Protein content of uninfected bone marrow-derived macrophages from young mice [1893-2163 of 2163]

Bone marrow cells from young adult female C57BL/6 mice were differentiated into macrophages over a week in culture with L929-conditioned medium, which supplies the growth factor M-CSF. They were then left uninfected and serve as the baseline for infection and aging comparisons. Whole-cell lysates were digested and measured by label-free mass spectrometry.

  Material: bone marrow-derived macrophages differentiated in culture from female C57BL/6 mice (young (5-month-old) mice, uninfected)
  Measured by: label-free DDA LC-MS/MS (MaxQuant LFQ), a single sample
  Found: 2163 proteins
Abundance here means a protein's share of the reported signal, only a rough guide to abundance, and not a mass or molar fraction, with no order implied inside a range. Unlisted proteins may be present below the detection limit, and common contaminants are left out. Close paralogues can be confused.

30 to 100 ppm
  RIKEN cDNA 5031439G07 gene (5031439G07Rik)
  ATP-binding cassette sub-family C member 3 (Abcc3)
  Adipose-secreted signaling protein (Adissp)
  Arf-GAP domain and FG repeat-containing protein 1 (Agfg1)
  Alpha-ketoglutarate-dependent dioxygenase alkB homolog 3 (Alkbh3)
  Adipocyte plasma membrane-associated protein (Apmap)
  MICOS complex subunit Mic26 (Apoo)
  ADP-ribosylation factor-like protein 3 (Arl3)
  Renin receptor (Atp6ap2)
  Lipid droplet-regulating VLDL assembly factor AUP1 (Aup1)
  Multifunctional protein CAD (Cad)
  Coiled-coil and C2 domain-containing protein 1B (Cc2d1b)
  CD2-associated protein (Cd2ap)
  Cyclin-dependent kinase 5 (Cdk5)
  Ceramide transfer protein (Cert1)
  Chromodomain-helicase-DNA-binding protein 4 (Chd4)
  Charged multivesicular body protein 6 (Chmp6)
  CAP-Gly domain-containing linker protein 2 (Clip2)
  COMM domain-containing protein 4 (Commd4)
  Coatomer subunit gamma-2 (Copg2)
  COP9 signalosome complex subunit 5 (Cops5)
  Cytokine receptor-like factor 3 (Crlf3)
  Cullin-5 (Cul5)
  Probable ATP-dependent RNA helicase DDX46 (Ddx46)
  Dehydrogenase/reductase SDR family member 7 (Dhrs7)
  Dehydrogenase/reductase SDR family member 7B (Dhrs7b)
  DnaJ homolog subfamily C member 10 (Dnajc10)
  Docking protein 1 (Dok1)
  Developmentally-regulated GTP-binding protein 1 (Drg1)
  EH domain-binding protein 1-like protein 1 (Ehbp1l1)
  Translation initiation factor eIF2B subunit epsilon (Eif2b5)
  Enolase-phosphatase E1 (Enoph1)
  Epsin-1 (Epn1)
  Epidermal growth factor receptor substrate 15 (Eps15)
  Epidermal growth factor receptor substrate 15-like 1 (Eps15l1)
  Eosinophil peroxidase (Epx)
  Ena/VASP-like protein (Evl)
  Exocyst complex component 3 (Exoc3)
  Exocyst complex component 8 (Exoc8)
  Protein FAM162A (Fam162a)
  Extracellular serine/threonine protein kinase FAM20C (Fam20c)
  Tyrosine-protein kinase Fes/Fps (Fes)
  Filamin-B (Flnb)
  FXYD domain-containing ion transport regulator 5 (Fxyd5)
  Polypeptide N-acetylgalactosaminyltransferase 2 (Galnt2)
  GTPase-activating protein and VPS9 domain-containing protein 1 (Gapvd1)
  Elongation factor G, mitochondrial (Gfm1)
  Glucose-induced degradation protein 8 homolog (Gid8)
  ARF GTPase-activating protein GIT1 (Git1)
  ARF GTPase-activating protein GIT2 (Git2)
  Guanine nucleotide-binding protein-like 3 (Gnl3)
  Golgin subfamily A member 2 (Golga2)
  Golgin subfamily A member 4 (Golga4)
  Glutathione synthetase (Gss)
  Glutathione S-transferase Mu 5 (Gstm5)
  Interleukin-1 receptor-associated kinase 4 (Irak4)
  Intersectin-2 (Itsn2)
  Endoribonuclease LACTB2 (Lactb2)
  La-related protein 1 (Larp1)
  LIM domain and actin-binding protein 1 (Lima1)
  Lamin-B2 (Lmnb2)
  Microtubule-associated protein RP/EB family member 2 (Mapre2)
  DNA replication licensing factor MCM2 (Mcm2)
  Magnesium-dependent phosphatase 1 (Mdp1)
  Molybdenum cofactor sulfurase (Mocos)
  Large ribosomal subunit protein uL22m (Mrpl22)
  Myosin regulatory light chain 12B (Myl12b)
  NADH dehydrogenase [ubiquinone] 1 alpha subcomplex subunit 10, mitochondrial (Ndufa10)
  NADH dehydrogenase [ubiquinone] 1 alpha subcomplex subunit 13 (Ndufa13)
  NADH-ubiquinone oxidoreductase 75 kDa subunit, mitochondrial (Ndufs1)
  NADH dehydrogenase [ubiquinone] flavoprotein 1, mitochondrial (Ndufv1)
  Neurolysin, mitochondrial (Nln)
  28S rRNA (cytosine-C(5))-methyltransferase (Nop2)
  Nardilysin (Nrdc)
  Neuropilin-1 (Nrp1)
  Sterol-4-alpha-carboxylate 3-dehydrogenase, decarboxylating (Nsdhl)
  Nuclear pore complex protein Nup54 (Nup54)
  Protein O-GlcNAcase (Oga)
  Pyruvate carboxylase, mitochondrial (Pc)
  Phosducin-like protein 3 (Pdcl3)
  Peflin (Pef1)
  GPI inositol-deacylase (Pgap1)
  Glucose 1,6-bisphosphate synthase (Pgm2l1)
  Phosphoinositide 3-kinase adapter protein 1 (Pik3ap1)
  Phosphatidylinositol 5-phosphate 4-kinase type-2 beta (Pip4k2b)
  Multifunctional procollagen lysine hydroxylase and glycosyltransferase LH3 (Plod3)
  Phospholipid transfer protein (Pltp)
  Plexin domain-containing protein 1 (Plxdc1)
  Mitochondrial-processing peptidase subunit alpha (Pmpca)
  E3 ubiquitin-protein ligase PPP1R11 (Ppp1r11)
  Lysosomal thioesterase PPT2 (Ppt2)
  Phosphatidylinositol 3,4,5-trisphosphate-dependent Rac exchanger 1 protein (Prex1)
  cAMP-dependent protein kinase catalytic subunit alpha (Prkaca)
  cAMP-dependent protein kinase type II-alpha regulatory subunit (Prkar2a)
  Prostaglandin reductase 2 (Ptgr2)
  Tyrosine-protein phosphatase non-receptor type 23 (Ptpn23)
  Receptor-type tyrosine-protein phosphatase epsilon (Ptpre)
  Rab3 GTPase-activating protein non-catalytic subunit (Rab3gap2)
  Serine hydrolase RBBP9 (Rbbp9)
  RWD domain-containing protein 1 (Rwdd1)
  Protein transport protein Sec23A (Sec23a)
  SEC24 homolog B, COPII coat complex component (Sec24b)
  SEC24 homolog D, COPII coat complex component (Sec24d)
  Splicing factor 3A subunit 3 (Sf3a3)
  Signal-induced proliferation-associated protein 1 (Sipa1)
  Choline transporter-like protein 2 (Slc44a2)
  SWI/SNF complex subunit SMARCC2 (Smarcc2)
  Stromal interaction molecule 1 (Stim1)
  Syntaxin-binding protein 5 (Stxbp5)
  FACT complex subunit SPT16 (Supt16h)
  Surfeit locus protein 6 (Surf6)
  THUMP domain-containing protein 1 (Thumpd1)
  Nucleolysin TIAR (Tial1)
  Mitochondrial import inner membrane translocase subunit TIM44 (Timm44)
  Transmembrane protein 214 (Tmem214)
  Tumor necrosis factor alpha-induced protein 2 (Tnfaip2)
  DNA topoisomerase 1 (Top1)
  Torsin-4A (Tor4a)
  Transformer-2 protein homolog beta (Tra2b)
  E3 ubiquitin-protein ligase TRIM47 (Trim47)
  Protein tweety homolog 2 (Ttyh2)
  Ubiquitin carboxyl-terminal hydrolase 8 (Usp8)
  Vacuolar protein sorting-associated protein 16 homolog (Vps16)
  VPS35 endosomal protein-sorting factor-like (Vps35l)
  von Willebrand factor A domain-containing protein 8 (Vwa8)
  WD repeat- and FYVE domain-containing protein 4 (Wdfy4)
  Ribosome biogenesis protein WDR12 (Wdr12)
  Methylosome protein WDR77 (Wdr77)
  YTH domain-containing family protein 3 (Ythdf3)

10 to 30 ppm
  Iron-sulfur clusters transporter ABCB7, mitochondrial (Abcb7)
  Apoptotic chromatin condensation inducer in the nucleus (Acin1)
  Cis-aconitate decarboxylase (Acod1)
  Adenylate cyclase type 7 (Adcy7)
  Arf-GAP with GTPase, ANK repeat and PH domain-containing protein 3 (Agap3)
  Axin interactor, dorsalization-associated protein (Aida)
  Rho GTPase-activating protein 22 (Arhgap22)
  Rho GTPase-activating protein 24 (Arhgap24)
  Arylsulfatase A (Arsa)
  Arf-GAP with SH3 domain, ANK repeat and PH domain-containing protein 1 (Asap1)
  Outer mitochondrial transmembrane helix translocase (Atad1)
  ATPase family AAA domain-containing protein 3A (Atad3a)
  Ataxin-10 (Atxn10)
  Beta-1,4 N-acetylgalactosaminyltransferase 1 (B4galnt1)
  Protein BUD31 homolog (Bud31)
  Cell division cycle and apoptosis regulator protein 1 (Ccar1)
  Coiled-coil domain containing 30 (Ccdc30)
  CD151 antigen (Cd151)
  Cyclin-dependent kinase 6 (Cdk6)
  CDKN2A-interacting protein (Cdkn2aip)
  Battenin (Cln3)
  2',3'-cyclic-nucleotide 3'-phosphodiesterase (Cnp)
  Conserved oligomeric Golgi complex subunit 3 (Cog3)
  Collectin-12 (Colec12)
  Copine-2 (Cpne2)
  Carnitine O-palmitoyltransferase 2, mitochondrial (Cpt2)
  Complement component receptor 1-like protein (Cr1l)
  Carnitine O-acetyltransferase (Crat)
  Melanoma inhibitory activity protein 2 (Ctage5)
  CTTNBP2 N-terminal-like protein (Cttnbp2nl)
  Lipoamide acyltransferase component of branched-chain alpha-keto acid dehydrogenase complex, mitochondrial (Dbt)
  m7GpppX diphosphatase (Dcps)
  Dynactin subunit 5 (Dctn5)
  Probable ATP-dependent RNA helicase DDX23 (Ddx23)
  DENN domain-containing protein 4C (Dennd4c)
  D-glutamate cyclase, mitochondrial (Dglucy)
  DnaJ homolog subfamily B member 1 (Dnajb1)
  DnaJ homolog subfamily B member 4 (Dnajb4)
  5-hydroxymethyl-dUMP N-hydrolase (Dnph1)
  Proteasome adapter and scaffold protein ECM29 (Ecpas)
  Very long chain fatty acid elongase 1 (Elovl1)
  Erlin-1 (Erlin1)
  Electron transfer flavoprotein-ubiquinone oxidoreductase, mitochondrial (Etfdh)
  Exocyst complex component 2 (Exoc2)
  Exocyst complex component 7 (Exoc7)
  FH1/FH2 domain-containing protein 1 (Fhod1)
  N-acetylgalactosamine-6-sulfatase (Galns)
  Golgi SNAP receptor complex member 2 (Gosr2)
  Glycerol-3-phosphate dehydrogenase, mitochondrial (Gpd2)
  Protein C10 (Grcc10)
  GRIP1-associated protein 1 (Gripap1)
  Homer protein homolog 3 (Homer3)
  Heparanase (Hpse)
  E3 ubiquitin-protein ligase HUWE1 (Huwe1)
  Hyccin (Hycc1)
  Isopentenyl-diphosphate Delta-isomerase 1 (Idi1)
  Kinesin-like protein KIF3A (Kif3a)
  LETM1 domain-containing protein 1 (Letmd1)
  Leucine-rich repeat and calponin homology domain-containing protein 4 (Lrch4)
  Lanosterol synthase (Lss)
  Mitogen-activated protein kinase kinase kinase kinase 4 (Map4k4)
  Protein MON2 homolog (Mon2)
  Large ribosomal subunit protein bL19m (Mrpl19)
  Large ribosomal subunit protein mL40 (Mrpl40)
  Diphosphomevalonate decarboxylase (Mvd)
  Nuclear receptor corepressor 1 (Ncor1)
  Protein NDRG3 (Ndrg3)
  NADH dehydrogenase [ubiquinone] 1 alpha subcomplex subunit 12 (Ndufa12)
  Nuclear factor NF-kappa-B p100 subunit (Nfkb2)
  NHS-like protein 3 (Nhsl3)
  Deaminated glutathione amidase (Nit1)
  Nucleolar and coiled-body phosphoprotein 1 (Nolc1)
  Nuclear receptor-binding protein (Nrbp1)
  RNA cytosine C(5)-methyltransferase NSUN2 (Nsun2)
  5'-nucleotidase domain containing 2 (Nt5dc2)
  Nucleoporin 205 (Nup205)
  Nuclear pore complex protein Nup214 (Nup214)
  Nucleoporin NUP35 (Nup35)
  Nuclear pore complex protein Nup50 (Nup50)
  Opioid growth factor receptor (Ogfr)
  Oxysterol-binding protein-related protein 11 (Osbpl11)
  Polyadenylate-binding protein 2 (Pabpn1)
  Platelet-activating factor acetylhydrolase 2, cytoplasmic (Pafah2)
  Pannexin-1 (Panx1)
  Bifunctional 3'-phosphoadenosine 5'-phosphosulfate synthase 1 (Papss1)
  Protein mono-ADP-ribosyltransferase PARP4 (Parp4)
  Sister chromatid cohesion protein PDS5 homolog A (Pds5a)
  Pescadillo homolog (Pes1)
  Peroxisomal membrane protein PEX14 (Pex14)
  GPI-anchor transamidase component PIGS (Pigs)
  Pleiotropic regulator 1 (Plrg1)
  Plexin-A1 (Plxna1)
  Patatin-like phospholipase domain-containing protein 7 (Pnpla7)
  DNA-directed RNA polymerase II subunit RPB1 (Polr2a)
  Peptidyl-prolyl cis-trans isomerase H (Ppih)
  Protein phosphatase 1 regulatory subunit 12A (Ppp1r12a)
  Protein phosphatase 1 regulatory subunit 12C (Ppp1r12c)
  Protein phosphatase 1 regulatory subunit 14B (Ppp1r14b)
  Exopolyphosphatase PRUNE1 (Prune1)
  26S proteasome non-ATPase regulatory subunit 10 (Psmd10)
  Proteasome assembly chaperone 1 (Psmg1)
  Tyrosine-protein phosphatase non-receptor type 11 (Ptpn11)
  Rab3 GTPase-activating protein catalytic subunit (Rab3gap1)
  Rab GTPase-binding effector protein 2 (Rabep2)
  Ran GTPase-activating protein 1 (Rangap1)
  RNA-binding protein 28 (Rbm28)
  E3 ubiquitin-protein ligase RMND5A (Rmnd5a)
  E3 ubiquitin-protein ligase RNF149 (Rnf149)
  Protein XRP2 (Rp2)
  Succinate dehydrogenase [ubiquinone] iron-sulfur subunit, mitochondrial (Sdhb)
  R86 (Serpinb9b)
  Actin-histidine N-methyltransferase (Setd3)
  Solute carrier family 15 member 3 (Slc15a3)
  SWI/SNF-related matrix-associated actin-dependent regulator of chromatin subfamily A member 4 (Smarca4/Smarca2)
  U5 small nuclear ribonucleoprotein 40 kDa protein (Snrnp40)
  Sorting nexin-24 (Snx24)
  SPRY domain-containing protein 7 (Spryd7)
  Signal recognition particle subunit SRP54 (Srp54)
  Serine/arginine-rich splicing factor 4 (Srsf4)
  StAR-related lipid transfer protein 5 (Stard5)
  Signal transducer and activator of transcription 5A (Stat5a/Stat5b)
  Serine/threonine-protein kinase 10 (Stk10)
  SUN domain-containing protein 1 (Sun1)
  SUN domain-containing protein 2 (Sun2)
  TBC1 domain family member 5 (Tbc1d5)
  Treacle protein (Tcof1)
  Mitochondrial import inner membrane translocase subunit Tim8 B (Timm8b)
  EKC/KEOPS complex subunit Tprkb (Tprkb)
  Trafficking protein particle complex subunit 5 (Trappc5)
  E3 ubiquitin-protein ligase TRIP12 (Trip12)
  Alpha-taxilin (Txlna)
  Uridine-cytidine kinase-like 1 (Uckl1)
  Protein unc-13 homolog D (Unc13d)
  Ubiquitin carboxyl-terminal hydrolase 15 (Usp15)
  Ubiquitin carboxyl-terminal hydrolase 7 (Usp7)
  WD repeat-containing protein 18 (Wdr18)
  Xanthine dehydrogenase/oxidase (Xdh)
  Protein YIPF3 (Yipf3)

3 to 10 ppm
  E3 ubiquitin-protein ligase CBL-B (Cblb)
  Inner nuclear membrane protein Man1 (Lemd3)
  Myeloperoxidase (Mpo)
  E3 ubiquitin-protein ligase TRIM56 (Trim56)